Title: Bifunctional farnesyl/geranylgeranyl diphosphate synthase (PF3D7_1128400) in Plasmodium falciparum [Q8II79]

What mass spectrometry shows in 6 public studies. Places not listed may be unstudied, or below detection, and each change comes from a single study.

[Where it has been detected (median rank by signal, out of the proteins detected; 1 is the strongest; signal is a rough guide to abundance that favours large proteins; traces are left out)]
stage V gametocytes: #380 of 2300 (1 study)
asexual blood stage (Plasmodium falciparum with Homo sapiens): #1200 of 5900 (1 study)
cultured cells: #990 of 3800 (2 studies, 640 to 1300)
gametocytes: #3000 of 4300 (1 study)

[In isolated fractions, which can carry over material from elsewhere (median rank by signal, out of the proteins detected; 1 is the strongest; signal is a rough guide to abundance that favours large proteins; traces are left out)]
gametocytes, 35-45% sucrose fraction: #460 of 1700 (1 study)

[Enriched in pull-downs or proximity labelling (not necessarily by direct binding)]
click-chemistry pull-downs of alkylated proteins from Plasmodium falciparum-infected human red blood cells | OZ727 probe (1 h) vs DMSO | 78-fold (n=6)